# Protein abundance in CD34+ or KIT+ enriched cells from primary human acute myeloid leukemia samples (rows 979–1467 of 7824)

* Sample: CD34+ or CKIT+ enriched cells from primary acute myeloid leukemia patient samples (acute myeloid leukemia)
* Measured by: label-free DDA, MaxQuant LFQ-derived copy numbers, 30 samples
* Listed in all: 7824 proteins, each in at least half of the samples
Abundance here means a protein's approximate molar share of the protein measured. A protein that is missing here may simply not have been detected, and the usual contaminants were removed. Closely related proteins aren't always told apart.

* PSMB6 [14 ppm]
* PFKL [14 ppm]
* TIMM8A [14 ppm]
* PFKP [14 ppm]
* STT3A [14 ppm]
* CRYZ [14 ppm]
* LMAN1 [14 ppm]
* COPB1 [14 ppm]
* LSM3 [14 ppm]
* HM13 [14 ppm]
* ECI1 [14 ppm]
* ACTBL2 [14 ppm, found in 29 of 30]
* ENY2 [14 ppm]
* SLC25A11 [13 ppm]
* RAB11B [13 ppm]
* GLIPR2 [13 ppm]
* F13A1 [13 ppm]
* GALK1 [13 ppm]
* TMOD3 [13 ppm]
* HSPH1 [13 ppm]
* OSTF1 [13 ppm]
* NAPRT [13 ppm]
* CPSF6 [13 ppm]
* DHRS7 [13 ppm]
* COPS4 [13 ppm]
* ARF4 [13 ppm]
* DR1 [13 ppm]
* DUSP23 [13 ppm]
* LPCAT2 [13 ppm]
* SRM [13 ppm]
* VARS1 [13 ppm]
* TMED9 [13 ppm]
* OSTC [13 ppm]
* FAH [13 ppm]
* NDUFA9 [13 ppm]
* RPS24 [13 ppm]
* SERPINB8 [13 ppm]
* NDUFA10 [13 ppm]
* ISYNA1 [13 ppm, found in 29 of 30]
* DNAJA1 [13 ppm]
* PSIP1 [13 ppm]
* TOMM5 [13 ppm, found in 29 of 30]
* HLA-C [13 ppm]
* SNX2 [13 ppm]
* SMC3 [13 ppm]
* GMPS [13 ppm]
* EIF5 [13 ppm]
* HSD17B12 [13 ppm]
* PSMD9 [13 ppm]
* PGRMC1 [13 ppm]
* SPCS3 [13 ppm]
* DLAT [13 ppm]
* ATP1A1 [13 ppm]
* CLIC4 [13 ppm]
* ACIN1 [13 ppm]
* PSMD1 [13 ppm]
* MOGS [13 ppm]
* UGGT1 [13 ppm]
* MBOAT7 [13 ppm]
* PIN1 [13 ppm]
* ARL8B [13 ppm]
* LUC7L3 [13 ppm]
* MRPL12 [13 ppm]
* PARVG [13 ppm]
* SARS1 [13 ppm]
* AGK [13 ppm]
* RBM4B [13 ppm]
* PFDN1 [13 ppm]
* NDUFS2 [13 ppm]
* PSMF1 [13 ppm]
* NPEPPS [13 ppm]
* UBXN1 [13 ppm]
* EWSR1 [13 ppm]
* CHMP4B [13 ppm]
* PLPBP [13 ppm]
* THUMPD1 [13 ppm]
* PRPS2 [13 ppm]
* HIBADH [13 ppm]
* TMED2 [13 ppm]
* DPYSL2 [13 ppm]
* HEXA [13 ppm]
* ITPA [13 ppm]
* SRPRB [13 ppm]
* CSNK2B [12 ppm]
* PGAM5 [12 ppm]
* NUP50 [12 ppm]
* AIMP2 [12 ppm]
* LRRC47 [12 ppm]
* HDAC1 [12 ppm]
* NDUFS6 [12 ppm]
* PHGDH [12 ppm]
* WAS [12 ppm]
* MYO1G [12 ppm]
* SMC1A [12 ppm]
* NTPCR [12 ppm]
* SERPINA1 [12 ppm]
* MPST [12 ppm]
* HPCAL1 [12 ppm]
* NDUFS8 [12 ppm]
* CNN2 [12 ppm]
* DIABLO [12 ppm]
* RPRD1B [12 ppm]
* OXSR1 [12 ppm]
* COPB2 [12 ppm]
* WARS1 [12 ppm]
* ZRANB2 [12 ppm]
* NOLC1 [12 ppm]
* GART [12 ppm]
* NDUFV1 [12 ppm]
* RPA2 [12 ppm]
* PRPF8 [12 ppm]
* ACAA1 [12 ppm]
* IGF2BP2 [12 ppm]
* ATP6V1F [12 ppm]
* MACROH2A2 [12 ppm]
* NIPSNAP2 [12 ppm]
* CREG1 [12 ppm]
* PGRMC2 [12 ppm]
* BZW2 [12 ppm]
* TRAP1 [12 ppm]
* EIF3D [12 ppm]
* PMVK [12 ppm]
* SAR1A [12 ppm]
* PPM1F [12 ppm]
* NDUFB9 [12 ppm]
* TPP1 [12 ppm]
* TMEM205 [12 ppm]
* HSPB1 [12 ppm]
* COPE [12 ppm]
* PBDC1 [12 ppm]
* GLRX3 [12 ppm]
* AP1M1 [12 ppm]
* SNX5 [12 ppm]
* DNAJB1 [12 ppm]
* CALU [12 ppm]
* STOM [12 ppm]
* POLR2E [12 ppm]
* RPS29 [12 ppm]
* NUDCD2 [12 ppm]
* EHD1 [12 ppm]
* MVP [12 ppm]
* PSMD10 [12 ppm]
* CISD1 [12 ppm]
* CGGBP1 [12 ppm]
* RAB6A [12 ppm]
* NAP1L4 [12 ppm]
* MZB1 [12 ppm, found in 29 of 30]
* FARSA [11 ppm]
* COPZ1 [11 ppm]
* TOP2B [11 ppm]
* SEPTIN9 [11 ppm]
* ADSS2 [11 ppm]
* TRMT112 [11 ppm]
* ATL3 [11 ppm]
* AKR1C3 [11 ppm]
* HIBCH [11 ppm]
* EIF3M [11 ppm]
* SNX6 [11 ppm]
* ARRB1 [11 ppm]
* TST [11 ppm]
* MCTS1 [11 ppm]
* LRRFIP1 [11 ppm]
* PAFAH1B2 [11 ppm]
* PCYT1A [11 ppm]
* PSMD8 [11 ppm]
* GPD2 [11 ppm]
* QARS1 [11 ppm]
* PBXIP1 [11 ppm]
* RNPS1 [11 ppm]
* PPID [11 ppm]
* XPNPEP3 [11 ppm]
* POLR2H [11 ppm]
* PAFAH1B1 [11 ppm]
* PREP [11 ppm]
* RAB32 [11 ppm]
* ERO1A [11 ppm]
* VPS4B [11 ppm]
* SNRNP40 [11 ppm]
* DNAJB11 [11 ppm]
* PPP3R1 [11 ppm]
* CLTCL1 [11 ppm]
* SEC61A1 [11 ppm]
* GNB1 [11 ppm]
* DRG1 [11 ppm]
* IST1 [11 ppm]
* XPNPEP1 [11 ppm]
* F11R [11 ppm]
* PLCL2 [11 ppm]
* IVD [11 ppm]
* TMED5 [11 ppm]
* NAMPT [11 ppm]
* SRSF11 [11 ppm]
* PCBD1 [11 ppm]
* SPTAN1 [11 ppm]
* SEPTIN11 [11 ppm]
* PIN4 [11 ppm]
* GPX4 [11 ppm]
* PSMD12 [11 ppm]
* CPPED1 [11 ppm]
* SNAP23 [11 ppm]
* ABRACL [11 ppm]
* COPS2 [11 ppm]
* C11orf54 [11 ppm]
* NUP93 [11 ppm]
* GSPT1 [11 ppm]
* TES [11 ppm, found in 29 of 30]
* PMPCB [11 ppm]
* ZNF207 [11 ppm]
* ATP1B3 [11 ppm]
* RPS6KA3 [11 ppm]
* ISOC1 [11 ppm]
* EIF3CL [11 ppm]
* ETF1 [11 ppm]
* FAM98B [11 ppm]
* PPM1G [11 ppm]
* WIPF1 [11 ppm]
* RAB1A [11 ppm]
* PPIL3 [11 ppm]
* HYPK [11 ppm]
* SUN2 [11 ppm]
* MIX23 [11 ppm]
* PSMD5 [10 ppm]
* ACTL6A [10 ppm]
* ACSS1 [10 ppm]
* PTRHD1 [10 ppm]
* MBNL1 [10 ppm]
* ACTR1A [10 ppm]
* STK26 [10 ppm]
* SLC25A1 [10 ppm]
* DYNC1H1 [10 ppm]
* PTPA [10 ppm]
* AIMP1 [10 ppm]
* UBTF [10 ppm]
* TIMM9 [10 ppm]
* AFG3L2 [10 ppm]
* ARHGAP4 [10 ppm]
* PRKAR2A [10 ppm]
* ARHGEF1 [10 ppm]
* GLRX5 [10 ppm]
* PFDN5 [10 ppm]
* EMD [10 ppm]
* DCXR [10 ppm]
* OGDH [10 ppm]
* PLP2 [10 ppm]
* DYNC1LI1 [10 ppm]
* ARHGEF2 [10 ppm]
* ACTR1B [10 ppm]
* CPSF7 [10 ppm]
* MRE11 [10 ppm]
* DUSP3 [10 ppm]
* SPTBN1 [10 ppm]
* CELF2 [10 ppm]
* USP7 [10 ppm]
* SRSF4 [10 ppm]
* ACAT2 [10 ppm]
* IMPA1 [10 ppm]
* SMS [10 ppm]
* AZU1 [10 ppm, found in 25 of 30]
* CIAPIN1 [10 ppm]
* DPM1 [10 ppm]
* PPT1 [10 ppm]
* RBX1 [9.9 ppm]
* TCEAL3 [9.9 ppm]
* CCDC124 [9.9 ppm]
* MAP2K3 [9.9 ppm]
* RBBP7 [9.9 ppm]
* ATP2A3 [9.9 ppm]
* HAT1 [9.9 ppm]
* NDUFA11 [9.9 ppm]
* DPF2 [9.9 ppm]
* PITPNB [9.9 ppm]
* CTSS [9.8 ppm]
* CLNS1A [9.8 ppm]
* NDUFS5 [9.8 ppm]
* GTF2F2 [9.8 ppm]
* AP2M1 [9.8 ppm]
* IARS1 [9.8 ppm]
* USP39 [9.8 ppm]
* PPIL1 [9.8 ppm]
* RNASEH2B [9.8 ppm]
* SEC13 [9.7 ppm]
* CNP [9.7 ppm]
* PSMB7 [9.7 ppm]
* CBX1 [9.7 ppm]
* DOCK2 [9.7 ppm]
* ATXN10 [9.7 ppm]
* LZIC [9.6 ppm]
* SF1 [9.6 ppm]
* NDUFAF2 [9.6 ppm]
* SNCA [9.6 ppm]
* CAB39 [9.6 ppm]
* STAT5A [9.6 ppm]
* TOMM70 [9.6 ppm]
* TUBB6 [9.6 ppm]
* LETM1 [9.6 ppm]
* SLC25A6 [9.5 ppm]
* DIAPH1 [9.5 ppm]
* CSTF2 [9.5 ppm]
* EEF1E1 [9.5 ppm]
* WDR5 [9.5 ppm]
* GABARAP [9.5 ppm]
* SGTA [9.4 ppm]
* NDUFS4 [9.4 ppm]
* AARS1 [9.4 ppm]
* RAB21 [9.4 ppm]
* PNN [9.4 ppm]
* UCHL5 [9.4 ppm]
* ST13P5 [9.4 ppm]
* FECH [9.4 ppm]
* BIN2 [9.3 ppm]
* M6PR [9.3 ppm]
* DNM2 [9.3 ppm]
* TUBA8 [9.3 ppm]
* UBE2L6 [9.3 ppm]
* GARS1 [9.3 ppm]
* MCCC2 [9.3 ppm]
* VAMP2 [9.3 ppm]
* RAD50 [9.3 ppm]
* HSDL2 [9.3 ppm]
* XRN2 [9.3 ppm]
* TERF2IP [9.2 ppm]
* LARS1 [9.2 ppm]
* P0DOX5, Immunoglobulin gamma-1 heavy chain [9.2 ppm]
* NDUFB8 [9.2 ppm]
* HTATSF1 [9.2 ppm]
* PDCD6 [9.2 ppm]
* EIF3H [9.2 ppm]
* TPP2 [9.2 ppm]
* PACSIN2 [9.2 ppm]
* SERPINB6 [9.2 ppm, found in 27 of 30]
* SULT1A1 [9.2 ppm]
* PSMD4 [9.2 ppm]
* BRK1 [9.2 ppm]
* FNBP1 [9.1 ppm]
* LONP1 [9.1 ppm]
* RBM3 [9.1 ppm]
* SRSF5 [9.1 ppm]
* PAFAH1B3 [9.1 ppm]
* MPG [9.1 ppm]
* VPS25 [9.1 ppm]
* USO1 [9.1 ppm]
* DDX46 [9.1 ppm]
* NUP210 [9.1 ppm]
* QKI [9.1 ppm]
* AGPS [9.1 ppm]
* EIF3K [9.1 ppm]
* GRK2 [9.1 ppm]
* SAMM50 [9 ppm]
* LYPLA2 [9 ppm]
* CAPRIN1 [9 ppm]
* PRAM1 [9 ppm]
* UBA3 [9 ppm]
* VRK1 [9 ppm]
* RBM12 [9 ppm]
* ERGIC1 [9 ppm]
* BTF3 [9 ppm]
* ATP6V1G1 [9 ppm]
* VBP1 [9 ppm]
* PRTN3 [9 ppm, found in 28 of 30]
* RAB27A [9 ppm, found in 29 of 30]
* EIF2B1 [8.9 ppm]
* NUDT3 [8.9 ppm]
* MRPL50 [8.9 ppm]
* FDPS [8.9 ppm]
* RBM17 [8.9 ppm]
* VTA1 [8.9 ppm]
* CDC5L [8.9 ppm]
* BLMH [8.9 ppm]
* SRP68 [8.8 ppm]
* TPR [8.8 ppm]
* DYNLL2 [8.8 ppm]
* IPO5 [8.8 ppm]
* TECR [8.8 ppm]
* NSUN2 [8.8 ppm]
* BZW1 [8.8 ppm]
* SAFB2 [8.8 ppm]
* SKIC8 [8.8 ppm]
* BCLAF1 [8.8 ppm]
* SNX12 [8.8 ppm]
* RANGAP1 [8.8 ppm]
* SH3KBP1 [8.7 ppm]
* MAPRE2 [8.7 ppm]
* BACC1 [8.7 ppm]
* PMPCA [8.7 ppm]
* CMC2 [8.7 ppm]
* NDUFS7 [8.7 ppm]
* NDUFA3 [8.7 ppm]
* UBL4A [8.7 ppm]
* SMU1 [8.7 ppm]
* RALA [8.7 ppm]
* STK4 [8.6 ppm]
* CSNK2A1 [8.6 ppm]
* SARS2 [8.6 ppm]
* SMARCA5 [8.6 ppm]
* MRPS23 [8.6 ppm]
* FLII [8.6 ppm]
* BUD31 [8.6 ppm]
* NAA50 [8.6 ppm]
* SEPTIN6 [8.6 ppm]
* HMGCL [8.6 ppm]
* LANCL1 [8.6 ppm]
* PDS5A [8.6 ppm]
* SMARCE1 [8.6 ppm]
* PYM1 [8.6 ppm]
* DDX42 [8.5 ppm]
* FLOT2 [8.5 ppm]
* CHID1 [8.5 ppm]
* SASH3 [8.5 ppm]
* ISCA2 [8.5 ppm]
* FDXR [8.5 ppm]
* HSBP1 [8.5 ppm]
* ACOT13 [8.4 ppm]
* GOT1 [8.4 ppm]
* NDUFB5 [8.4 ppm]
* HNRNPH2 [8.4 ppm]
* IRF2BP2 [8.4 ppm]
* CCS [8.4 ppm]
* TRMT10C [8.4 ppm]
* RRBP1 [8.4 ppm]
* NCF4 [8.3 ppm]
* ADAR [8.3 ppm]
* COPG1 [8.3 ppm]
* NIPSNAP1 [8.3 ppm]
* TIMM44 [8.3 ppm]
* AAMDC [8.3 ppm]
* PM20D2 [8.3 ppm]
* ACADS [8.3 ppm]
* RAD21 [8.2 ppm]
* NDUFA6 [8.2 ppm]
* SH3BP1 [8.2 ppm]
* AP3S1 [8.2 ppm]
* GBE1 [8.2 ppm]
* SEC31A [8.2 ppm]
* CYB5A [8.2 ppm]
* GON7 [8.1 ppm]
* ICAM3 [8.1 ppm]
* GRPEL1 [8.1 ppm]
* RFC4 [8.1 ppm]
* RECQL [8.1 ppm]
* CLINT1 [8.1 ppm]
* IAH1 [8.1 ppm]
* ACOT2 [8.1 ppm]
* MAX [8.1 ppm]
* RAE1 [8.1 ppm]
* NACA [8 ppm]
* CNTNAP4 [8 ppm, found in 28 of 30]
* EIF4A2 [8 ppm]
* TRAPPC3 [8 ppm]
* SART1 [8 ppm]
* GFUS [7.9 ppm]
* NAE1 [7.9 ppm]
* MRPL49 [7.9 ppm]
* GMDS [7.9 ppm]
* CPOX [7.9 ppm]
* PPCS [7.9 ppm]
* CORO7 [7.9 ppm]
* TRIM25 [7.9 ppm]
* DDRGK1 [7.9 ppm]
* ARGLU1 [7.9 ppm]
* HDGFL2 [7.9 ppm]
* TBXAS1 [7.8 ppm]
* GLB1 [7.8 ppm]
* NAA10 [7.8 ppm]
* NAT10 [7.8 ppm]
* TKFC [7.8 ppm]
* KIF5B [7.8 ppm]
* ARL3 [7.8 ppm]
* MCRIP1 [7.8 ppm]
* SH3GLB1 [7.8 ppm]
* WDR82 [7.8 ppm]
* FMNL1 [7.8 ppm]
* GSDMD [7.8 ppm]
* SRP72 [7.7 ppm]
* ACOT9 [7.7 ppm]
* PFDN4 [7.7 ppm]
* NIFK [7.7 ppm]
* TOMM20 [7.7 ppm]
* CD44 [7.7 ppm]
* ADSL [7.7 ppm]
* FUBP3 [7.7 ppm]
* FAHD1 [7.7 ppm]
* GORASP2 [7.7 ppm]
* MRPS6 [7.7 ppm]
* ARF6 [7.6 ppm]
* DFFA [7.6 ppm]
* GNS [7.6 ppm]
* COA4 [7.6 ppm]
* SNW1 [7.6 ppm]
* SNAPIN [7.6 ppm]